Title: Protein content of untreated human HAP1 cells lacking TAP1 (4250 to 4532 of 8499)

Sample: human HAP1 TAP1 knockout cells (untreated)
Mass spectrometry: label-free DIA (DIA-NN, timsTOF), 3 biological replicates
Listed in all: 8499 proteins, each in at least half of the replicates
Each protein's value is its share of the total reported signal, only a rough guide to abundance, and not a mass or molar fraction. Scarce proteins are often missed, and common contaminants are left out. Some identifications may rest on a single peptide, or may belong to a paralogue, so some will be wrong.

Rank	Gene	Protein name	Share (ppm)
4250	TANC1	Protein TANC1	40
4251	USP22	Ubiquitin carboxyl-terminal hydrolase 22	40
4252	CLTCL1	Clathrin heavy chain 2	40
4253	TIMM10B	Mitochondrial import inner membrane translocase subunit Tim10 B	40
4254	SLC30A7	Zinc transporter 7	40
4255	COX10	Protoheme IX farnesyltransferase, mitochondrial	40
4256	RPAIN	RPA-interacting protein	40
4257	TTI1	TELO2-interacting protein 1 homolog	40
4258	INTS5	Integrator complex subunit 5	40
4259	PURB	Transcriptional regulator protein Pur-beta	40
4260	TIMM22	Mitochondrial import inner membrane translocase subunit Tim22	40
4261	MTERF3	Transcription termination factor 3, mitochondrial	40
4262	CCDC97	Coiled-coil domain-containing protein 97	40
4263	DCAF8	DDB1- and CUL4-associated factor 8	40
4264	TEAD1	Transcriptional enhancer factor TEF-1	40
4265	TIMM9	Mitochondrial import inner membrane translocase subunit Tim9	40
4266	GNG12	Guanine nucleotide-binding protein G(I)/G(S)/G(O) subunit gamma-12	40
4267	WIPF2	WAS/WASL-interacting protein family member 2	40
4268	MYO9B	Unconventional myosin-IXb	40
4269	PARG	Poly(ADP-ribose) glycohydrolase	40
4270	HS2ST1	Heparan sulfate 2-O-sulfotransferase 1	40
4271	STK11IP	Serine/threonine-protein kinase 11-interacting protein	40
4272	SLU7	Pre-mRNA-splicing factor SLU7	40
4273	TNFAIP8	Tumor necrosis factor alpha-induced protein 8	40
4274	HID1	Protein HID1	40
4275	CNNM3	Metal transporter CNNM3	40
4276	GLTP	Glycolipid transfer protein	40
4277	TOX4	TOX high mobility group box family member 4	40
4278	CEP135	Centrosomal protein of 135 kDa	40
4279	CHD2	Chromodomain-helicase-DNA-binding protein 2	40
4280	RAB38	Ras-related protein Rab-38	40
4281	URI1	Unconventional prefoldin RPB5 interactor 1	40
4282	RRP8	Ribosomal RNA-processing protein 8	40
4283	STARD10	START domain-containing protein 10	40
4284	NMT2	Glycylpeptide N-tetradecanoyltransferase 2	40
4285	STAT2	Signal transducer and activator of transcription 2	40
4286	MAGED1	Melanoma-associated antigen D1	40
4287	SEPTIN5	Septin-5	40
4288	CYB5R1	NADH-cytochrome b5 reductase 1	40
4289	AP4M1	AP-4 complex subunit mu-1	40
4290	VEZT	Vezatin	40
4291	TRAPPC13	Trafficking protein particle complex subunit 13	40
4292	TOPORS	E3 ubiquitin-protein ligase Topors	40
4293	TIPIN	TIMELESS-interacting protein	40
4294	WASH3P/WASH2P	Putative WAS protein family homolog 3	40
4295	COMTD1	Catechol O-methyltransferase domain-containing protein 1	40
4296	MAPK12	Mitogen-activated protein kinase 12	40
4297	TIMMDC1	Complex I assembly factor TIMMDC1, mitochondrial	40
4298	SLX9	Ribosome biogenesis protein SLX9 homolog	40
4299	GSTCD	Glutathione S-transferase C-terminal domain-containing protein	40
4300	EML2	Echinoderm microtubule-associated protein-like 2	40
4301	METTL9	Protein-L-histidine N-pros-methyltransferase	40
4302	KTI12	Protein KTI12 homolog	40
4303	TBC1D4	TBC1 domain family member 4	40
4304	MYO18A	Unconventional myosin-XVIIIa	40
4305	ZNF813	Zinc finger protein 813	40
4306	SHC1	SHC-transforming protein 1	40
4307	THADA	tRNA (32-2'-O)-methyltransferase regulator THADA	40
4308	LIMCH1	LIM and calponin homology domains-containing protein 1	40
4309	NSD3	Histone-lysine N-methyltransferase NSD3	40
4310	HARS2	Histidine--tRNA ligase, mitochondrial	40
4311	SPATS2	Spermatogenesis-associated serine-rich protein 2	40
4312	ABCC4	ATP-binding cassette sub-family C member 4	40
4313	ASXL1	Polycomb group protein ASXL1	40
4314	TSR3	18S rRNA aminocarboxypropyltransferase	40
4315	RSBN1L	Lysine-specific demethylase RSBN1L	40
4316	UBAC2	Ubiquitin-associated domain-containing protein 2	40
4317	MCAM	Cell surface glycoprotein MUC18	40
4318	PKN3	Serine/threonine-protein kinase N3	40
4319	KDSR	3-ketodihydrosphingosine reductase	40
4320	SEC24D	Protein transport protein Sec24D	40
4321	SRSF4	Serine/arginine-rich splicing factor 4	39
4322	PPIL3	Peptidyl-prolyl cis-trans isomerase-like 3	39
4323	THNSL1	Threonine synthase-like 1	39
4324	ZZEF1	Zinc finger ZZ-type and EF-hand domain-containing protein 1	39
4325	MTIF2	Translation initiation factor IF-2, mitochondrial	39
4326	POLR2D	DNA-directed RNA polymerase II subunit RPB4	39
4327	BRPF3	Bromodomain and PHD finger-containing protein 3	39
4328	ISCA2	Iron-sulfur cluster assembly 2 homolog, mitochondrial	39
4329	ZNF330	Zinc finger protein 330	39
4330	COBLL1	Cordon-bleu protein-like 1	39
4331	BAP1	Ubiquitin carboxyl-terminal hydrolase BAP1	39
4332	TMEM161A	Transmembrane protein 161A	39
4333	SIL1	Nucleotide exchange factor SIL1	39
4334	CDK12	Cyclin-dependent kinase 12	39
4335	PARL	Presenilin-associated rhomboid-like protein, mitochondrial	39
4336	ERGIC3	Endoplasmic reticulum-Golgi intermediate compartment protein 3	39
4337	TUSC2	Tumor suppressor candidate 2	39
4338	SAC3D1	SAC3 domain-containing protein 1	39
4339	EXOC6	Exocyst complex component 6	39
4340	RASA1	Ras GTPase-activating protein 1	39
4341	ADAM15	Disintegrin and metalloproteinase domain-containing protein 15	39
4342	PTEN	Phosphatidylinositol 3,4,5-trisphosphate 3-phosphatase and dual-specificity protein phosphatase PTEN	39
4343	RNASEH2B	Ribonuclease H2 subunit B	39
4344	FBN2	Fibrillin-2	39
4345	SRP19	Signal recognition particle 19 kDa protein	39
4346	GPC1	Glypican-1	39
4347	RB1CC1	RB1-inducible coiled-coil protein 1	39
4348	SYNJ1	Synaptojanin-1	39
4349	KHDC4	KH homology domain-containing protein 4	39
4350	NSMCE3	Non-structural maintenance of chromosomes element 3 homolog	39
4351	PRCC	Proline-rich protein PRCC	39
4352	VTI1B	Vesicle transport through interaction with t-SNAREs homolog 1B	39
4353	MRPS35	Small ribosomal subunit protein mS35	39
4354	RRP7A	Ribosomal RNA-processing protein 7 homolog A	39
4355	BORCS5	BLOC-1-related complex subunit 5	39
4356	DDI1	Protein DDI1 homolog 1	39
4357	PLPP6	Polyisoprenoid diphosphate/phosphate phosphohydrolase PLPP6	39
4358	TSR2	Pre-rRNA-processing protein TSR2 homolog	39
4359	AKT2	RAC-beta serine/threonine-protein kinase	39
4360	ZNF106	Zinc finger protein 106	39
4361	ATXN3	Ataxin-3	39
4362	ACBD6	Acyl-CoA-binding domain-containing protein 6	39
4363	MED12	Mediator of RNA polymerase II transcription subunit 12	39
4364	ARL6IP6	ADP-ribosylation factor-like protein 6-interacting protein 6	39
4365	TBC1D13	TBC1 domain family member 13	39
4366	LANCL2	LanC-like protein 2	39
4367	BNIP2	BCL2/adenovirus E1B 19 kDa protein-interacting protein 2	39
4368	LAMC1	Laminin subunit gamma-1	39
4369	TMF1	TATA element modulatory factor	39
4370	ANKS3	Ankyrin repeat and SAM domain-containing protein 3	39
4371	ARHGAP8	Rho GTPase-activating protein 8	39
4372	CST3	Cystatin-C	39
4373	SNX15	Sorting nexin-15	39
4374	MFF	Mitochondrial fission factor	39
4375	ZNF148	Zinc finger protein 148	39
4376	AMMECR1	Nuclear protein AMMECR1	39
4377	IRF2BP2	Interferon regulatory factor 2-binding protein 2	39
4378	PTGR2	Prostaglandin reductase 2	39
4379	ADA	Adenosine deaminase	39
4380	CAMLG	Guided entry of tail-anchored proteins factor CAMLG	39
4381	IFT22	Intraflagellar transport protein 22 homolog	39
4382	PLXNA1	Plexin-A1	39
4383	ZWILCH	Protein zwilch homolog	39
4384	NHERF2	Na(+)/H(+) exchange regulatory cofactor NHE-RF2	39
4385	POLR2I	DNA-directed RNA polymerase II subunit RPB9	39
4386	SLC33A1	Acetyl-coenzyme A transporter 1	39
4387	ARID1B	AT-rich interactive domain-containing protein 1B	39
4388	STX3	Syntaxin-3	39
4389	GATB	Glutamyl-tRNA(Gln) amidotransferase subunit B, mitochondrial	39
4390	PALM	Paralemmin-1	39
4391	CKAP2	Cytoskeleton-associated protein 2	39
4392	HAPLN3	Hyaluronan and proteoglycan link protein 3	39
4393	SLC7A6OS	Probable RNA polymerase II nuclear localization protein SLC7A6OS	39
4394	PSTPIP2	Proline-serine-threonine phosphatase-interacting protein 2	39
4395	COLGALT2	Procollagen galactosyltransferase 2	39
4396	MB21D2	Nucleotidyltransferase MB21D2	39
4397	HOXA10	Homeobox protein Hox-A10	39
4398	DLGAP4	Disks large-associated protein 4	39
4399	DOCK9	Dedicator of cytokinesis protein 9	39
4400	RABIF	Guanine nucleotide exchange factor MSS4	38
4401	TRIM56	E3 ubiquitin-protein ligase TRIM56	38
4402	FAIM	Fas apoptotic inhibitory molecule 1	38
4403	NFKB1	Nuclear factor NF-kappa-B p105 subunit	38
4404	SAP30	Histone deacetylase complex subunit SAP30	38
4405	HOXA13	Homeobox protein Hox-A13	38
4406	RMND5A	E3 ubiquitin-protein transferase RMND5A	38
4407	ERBIN	Erbin	38
4408	MTFR1	Mitochondrial fission regulator 1	38
4409	APAF1	Apoptotic protease-activating factor 1	38
4410	LDB1	LIM domain-binding protein 1	38
4411	SFT2D3	Vesicle transport protein SFT2C	38
4412	TRAPPC12	Trafficking protein particle complex subunit 12	38
4413	MARK1	Serine/threonine-protein kinase MARK1	38
4414	SPECC1	Cytospin-B	38
4415	FAM120B	Constitutive coactivator of peroxisome proliferator-activated receptor gamma	38
4416	RCE1	CAAX prenyl protease 2	38
4417	FAM169A	Soluble lamin-associated protein of 75 kDa	38
4418	STIM1	Stromal interaction molecule 1	38
4419	PXMP2	Peroxisomal membrane protein 2	38
4420	YEATS2	YEATS domain-containing protein 2	38
4421	DHX35	Probable ATP-dependent RNA helicase DHX35	38
4422	PINX1	PIN2/TERF1-interacting telomerase inhibitor 1	38
4423	NUDT9	ADP-ribose pyrophosphatase, mitochondrial	38
4424	ITGB5	Integrin beta-5	38
4425	RABL2A/RABL2B	Rab-like protein 2A	38
4426	RAD51	DNA repair protein RAD51 homolog 1	38
4427	PPCDC	Phosphopantothenoylcysteine decarboxylase	38
4428	FLVCR1	Choline/ethanolamine transporter FLVCR1	38
4429	TRIM27	Zinc finger protein RFP	38
4430	UBR2	E3 ubiquitin-protein ligase UBR2	38
4431	SLC7A3	Cationic amino acid transporter 3	38
4432	LYRM4	LYR motif-containing protein 4	38
4433	HAUS8	HAUS augmin-like complex subunit 8	38
4434	TIMM10	Mitochondrial import inner membrane translocase subunit Tim10	38
4435	RTF2	Replication termination factor 2	38
4436	BRAP	BRCA1-associated protein	38
4437	PASK	PAS domain-containing serine/threonine-protein kinase	38
4438	CDC25C	M-phase inducer phosphatase 3	38
4439	MTFR1L	Mitochondrial fission regulator 1-like	38
4440	PNPO	Pyridoxine-5'-phosphate oxidase	38
4441	AMD1	S-adenosylmethionine decarboxylase proenzyme	38
4442	GCC1	GRIP and coiled-coil domain-containing protein 1	38
4443	MTF2	Metal-response element-binding transcription factor 2	38
4444	WRAP73	WD repeat-containing protein WRAP73	38
4445	ZBTB8OS	Protein archease	38
4446	DPP8	Dipeptidyl peptidase 8	38
4447	COQ8A	Atypical kinase COQ8A, mitochondrial	38
4448	BNIP1	Vesicle transport protein SEC20	38
4449	NUP42	Nucleoporin NUP42	38
4450	ARK2N	Protein ARK2N	38
4451	ARHGEF18	Rho guanine nucleotide exchange factor 18	38
4452	OIP5	Protein Mis18-beta	38
4453	HTRA2	Serine protease HTRA2, mitochondrial	38
4454	HMGCL	Hydroxymethylglutaryl-CoA lyase, mitochondrial	38
4455	MVB12A	Multivesicular body subunit 12A	38
4456	FIS1	Mitochondrial fission 1 protein	38
4457	TTC19	Tetratricopeptide repeat protein 19, mitochondrial	38
4458	CEP192	Centrosomal protein of 192 kDa	38
4459	VIRMA	Protein virilizer homolog	38
4460	PRR11	Proline-rich protein 11	38
4461	COQ6	Ubiquinone biosynthesis monooxygenase COQ6, mitochondrial	38
4462	TRIAP1	TP53-regulated inhibitor of apoptosis 1	38
4463	CCDC134	Coiled-coil domain-containing protein 134	38
4464	GSE1	Genetic suppressor element 1	38
4465	SLC27A2	Long-chain fatty acid transport protein 2	38
4466	MAPRE2	Microtubule-associated protein RP/EB family member 2	38
4467	BBX	HMG box transcription factor BBX	38
4468	CDK5RAP2	CDK5 regulatory subunit-associated protein 2	38
4469	FOXP4	Forkhead box protein P4	38
4470	ANKMY2	Ankyrin repeat and MYND domain-containing protein 2	38
4471	MAPT	Microtubule-associated protein tau	38
4472	DYNC2I2	Cytoplasmic dynein 2 intermediate chain 2	37
4473	AKAP9	A-kinase anchor protein 9	37
4474	RAI1	Retinoic acid-induced protein 1	37
4475	ITPR2	Inositol 1,4,5-trisphosphate-gated calcium channel ITPR2	37
4476	ITM2C	Integral membrane protein 2C	37
4477	RAPGEF6	Rap guanine nucleotide exchange factor 6	37
4478	HRAS	GTPase HRas	37
4479	TRAPPC9	Trafficking protein particle complex subunit 9	37
4480	P3H4	Endoplasmic reticulum protein SC65	37
4481	ZBTB10	Zinc finger and BTB domain-containing protein 10	37
4482	APH1A	Gamma-secretase subunit APH-1A	37
4483	SH3BP1	SH3 domain-binding protein 1	37
4484	SUV39H1	Histone-lysine N-methyltransferase SUV39H1	37
4485	CADM4	Cell adhesion molecule 4	37
4486	ROMO1	Reactive oxygen species modulator 1	37
4487	ABHD16A	Phosphatidylserine lipase ABHD16A	37
4488	PKP2	Plakophilin-2	37
4489	TSPYL1	Testis-specific Y-encoded-like protein 1	37
4490	GLT8D1	Glycosyltransferase 8 domain-containing protein 1	37
4491	TRAPPC11	Trafficking protein particle complex subunit 11	37
4492	STXBP2	Syntaxin-binding protein 2	37
4493	MED15	Mediator of RNA polymerase II transcription subunit 15	37
4494	RIOK1	Serine/threonine-protein kinase RIO1	37
4495	MCM3AP	Germinal-center associated nuclear protein	37
4496	CTNNAL1	Alpha-catulin	37
4497	UFSP2	Ufm1-specific protease 2	37
4498	RBPMS	RNA-binding protein with multiple splicing	37
4499	GRPEL2	GrpE protein homolog 2, mitochondrial	37
4500	MAEA	E3 ubiquitin-protein transferase MAEA	37
4501	NEDD4	E3 ubiquitin-protein ligase NEDD4	37
4502	PPM1F	Protein phosphatase 1F	37
4503	KDELR1	ER lumen protein-retaining receptor 1	37
4504	CTU1	Cytoplasmic tRNA 2-thiolation protein 1	37
4505	KRAS	GTPase KRas	37
4506	RRM2B	Ribonucleoside-diphosphate reductase subunit M2 B	37
4507	MBD1	Methyl-CpG-binding domain protein 1	37
4508	MAP2K3	Dual specificity mitogen-activated protein kinase kinase 3	37
4509	NIPSNAP3A	Protein NipSnap homolog 3A	37
4510	FBXO30	F-box only protein 30	37
4511	TMEM41B	Transmembrane protein 41B	37
4512	SERINC1	Serine incorporator 1	37
4513	VRK2	Serine/threonine-protein kinase VRK2	37
4514	MRPL48	Large ribosomal subunit protein mL48	37
4515	FAM83D	Protein FAM83D	37
4516	KLHL22	Kelch-like protein 22	37
4517	FUCA2	Plasma alpha-L-fucosidase	37
4518	EGLN1	Egl nine homolog 1	37
4519	TOLLIP	Toll-interacting protein	37
4520	RANBP10	Ran-binding protein 10	37
4521	MOSPD2	Motile sperm domain-containing protein 2	37
4522	RELCH	RAB11-binding protein RELCH	37
4523	C2CD5	C2 domain-containing protein 5	37
4524	POM121C	Nuclear envelope pore membrane protein POM 121C	37
4525	BCKDHB	2-oxoisovalerate dehydrogenase subunit beta, mitochondrial	37
4526	RAD54B	DNA repair and recombination protein RAD54B	37
4527	HERC1	Probable E3 ubiquitin-protein ligase HERC1	37
4528	ERCC2	General transcription and DNA repair factor IIH helicase subunit XPD	37
4529	DDHD2	Triacylglycerol hydrolase DDHD2	37
4530	MYH11	Myosin-11	37
4531	PTGR3	Prostaglandin reductase 3	37
4532	ISY1	Pre-mRNA-splicing factor ISY1 homolog	37